Canis lupus TMED10 (Transmembrane p24 trafficking protein 10)

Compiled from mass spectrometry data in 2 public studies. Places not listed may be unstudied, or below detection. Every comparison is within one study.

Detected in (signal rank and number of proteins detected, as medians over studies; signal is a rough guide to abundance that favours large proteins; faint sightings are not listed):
endothelial colony-forming cells | #500 of 7200 (1 study)

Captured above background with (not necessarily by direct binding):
claudin 15 pull-down vs GFP alone, in anti-GFP pull-downs from MDCK-C7 cells expressing tagged human claudins or GFP: 2.4-fold (n=4)
claudin 5 pull-down vs GFP alone, in anti-GFP pull-downs from MDCK-C7 cells expressing tagged human claudins or GFP: 2.6-fold (n=4)